Proteins co-purifying with catalytically inactive FLAG-HA-dSetDB1 (Eggless Y1236N) from Drosophila melanogaster early-embryo nuclear extracts

dSetDB1 (Eggless) methylates histone H3 on lysine 9 and helps establish constitutive heterochromatin in the early fly embryo. In this experiment the endogenous gene carried a FLAG-HA tag and a Y1236N substitution that abolishes methyltransferase activity. The flies also lacked Su(var)3-9 and carried germline shRNAs against G9a and untagged dSetDB1. Anti-FLAG purifications from early-embryo nuclear extracts were compared with purifications from untagged control embryos.

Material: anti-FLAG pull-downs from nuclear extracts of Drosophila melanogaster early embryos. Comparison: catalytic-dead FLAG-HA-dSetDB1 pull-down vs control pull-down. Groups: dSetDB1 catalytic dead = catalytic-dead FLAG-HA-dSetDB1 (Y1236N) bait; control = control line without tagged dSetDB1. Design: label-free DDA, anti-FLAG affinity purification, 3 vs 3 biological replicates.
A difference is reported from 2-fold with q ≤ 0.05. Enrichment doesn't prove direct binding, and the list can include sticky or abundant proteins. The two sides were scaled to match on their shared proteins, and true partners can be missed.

Of 375 proteins tested, 35 were enriched.

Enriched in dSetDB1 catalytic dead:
A4UZI0 (Kinesin-like protein): 7.9x, 3/3 agree; Hsp27 (Heat shock protein 27): 5.8x, 3/3 agree; ctp/Cdlc2 (Dynein light chain 1, cytoplasmic): 5.3x, 3/3 agree; Hsp83 (Heat shock protein 83): 4.8x, 3/3 agree; Kdm3 (Lysine-specific demethylase 3): 4.2x, 3/3 agree; Nmt (Glycylpeptide N-tetradecanoyltransferase): 3.7x, 3/3 agree; Dmel\CG14005 (Uncharacterized protein, isoform B): 3.5x, 3/3 agree; RpLP2 (Large ribosomal subunit protein P2): 3.2x, 3/3 agree; eEF1gamma (Elongation factor 1-gamma): 3x, 3/3 agree; Kdm5 (Lysine-specific demethylase 5): 2.9x, 3/3 agree; Sirt1 (NAD-dependent histone deacetylase sirtuin-1): 2.5x, 3/3 agree; Dmel\CG7692 (Uncharacterized protein, isoform A): 2.3x, 3/3 agree; Fkbp39 (39 kDa FK506-binding nuclear protein): 2.3x, 3/3 agree; pont (RuvB-like helicase 1): 2.3x, 3/3 agree; eEF1beta (Probable elongation factor 1-beta): 2.2x, 3/3 agree; Prx2 (Peroxiredoxin 2): 2.2x, 3/3 agree; Rrp6 (Exosome complex component 10 homolog): 2.2x, 3/3 agree; SF2 (LD40489p): 2.1x, 3/3 agree; Rrp46 (FI06805p): 2x, 3/3 agree; Csl4 (Csl4): 2x, 3/3 agree.

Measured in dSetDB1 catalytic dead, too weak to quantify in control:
egg (Histone-lysine N-methyltransferase eggless): 3/3 replicates; wde (BcDNA.LD26050): 3/3 replicates; dod (Putative peptidyl-prolyl cis-trans isomerase dodo): 3/3 replicates; BcDNA:LD29015 (Uncharacterized protein, isoform C): 3/3 replicates; Top2 (DNA topoisomerase 2): 3/3 replicates; BcDNA:SD21514 (Regulatory protein zeste): 3/3 replicates; Polr2B (DNA-directed RNA polymerase II subunit RPB2): 3/3 replicates; BigH1 (CG3509 protein): 3/3 replicates; Nup358 (E3 SUMO-protein ligase RanBP2): 3/3 replicates; CtBP (C-terminal-binding protein): 3/3 replicates; Blos2 (Biogenesis of lysosome-related organelles complex 1 subunit 2): 3/3 replicates; His1 (Histone H1): 3/3 replicates; mor (Brahma associated protein 155 kDa): 3/3 replicates; CCT2 (T-complex protein 1 subunit beta): 3/3 replicates.
Hsp60A (Heat shock protein 60A): 3/3 replicates.

The inactive enzyme still co-purifies with windei, its conserved cofactor, which shows that this partnership does not need catalytic activity. Several RNA exosome subunits (Rrp6, Rrp46, Csl4) and the histone demethylases Kdm3 and Kdm5 are enriched along with Sirt1 and Fkbp39. Mitochondrial ATP synthase subunits and chaperones such as Hsp83 are common background in affinity purifications, and the tagged embryos differ in genetic background from the controls.